RNA helicase (DHX36) in Sus scrofa [M3VK01]

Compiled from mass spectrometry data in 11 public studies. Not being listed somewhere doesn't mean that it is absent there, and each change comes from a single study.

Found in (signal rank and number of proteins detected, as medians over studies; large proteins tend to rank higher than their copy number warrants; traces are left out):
* pituitary gland	#1700 of 6400 (1 study)
* pancreatic ductal organoids	#2700 of 8300 (1 study)
* IPEC-J2 cells	#1400 of 2000 (1 study)
* anterior pituitary cells	#3000 of 6400 (1 study)
* pancreas	#3100 of 6500 (2 studies, 2500 to 3800)
* granulosa cells	#2500 of 3700 (2 studies, 2200 to 2800)
* liver	#3500 of 5600 (1 study)
* lung	#3700 of 6100 (1 study)

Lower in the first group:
* backfat of Ningxiang barrow pigs; 240 days vs 60 days of age: 1.4-fold (n=3)
* backfat of Ningxiang barrow pigs; 360 days vs 60 days of age: 1.5-fold (n=3)